2-Mannosyl-3-phosphoglycerate

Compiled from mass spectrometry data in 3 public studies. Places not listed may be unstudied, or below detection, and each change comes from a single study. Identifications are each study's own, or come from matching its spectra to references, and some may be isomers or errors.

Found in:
HOG cells (Homo sapiens) — 1 study
neutrophils (Homo sapiens) — 1 study
glioma stem cells (Homo sapiens) — 1 study

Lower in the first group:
human HOG oligodendroglioma cells expressing empty vector | BAY 2402234 vs DMSO, in empty-vector cells | 5.2-fold (n=8)
human HOG oligodendroglioma cells expressing IDH1 R132H | BAY 2402234 vs DMSO, in IDH1 R132H cells | 5.3-fold (n=8)